# eif3j (Eukaryotic translation initiation factor 3 subunit J), Xenopus tropicalis

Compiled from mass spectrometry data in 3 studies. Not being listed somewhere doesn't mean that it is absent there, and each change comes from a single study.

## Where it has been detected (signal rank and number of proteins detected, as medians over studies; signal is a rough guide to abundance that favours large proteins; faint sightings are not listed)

- stratum corneum: rank 180 of 290 (1 study)
- embryo: rank 570 of 1900 (1 study)
- toe tip with claw: rank 1200 of 2100 (1 study)
- toe tip: rank 1300 of 2300 (1 study)
- back skin: rank 1400 of 2100 (1 study)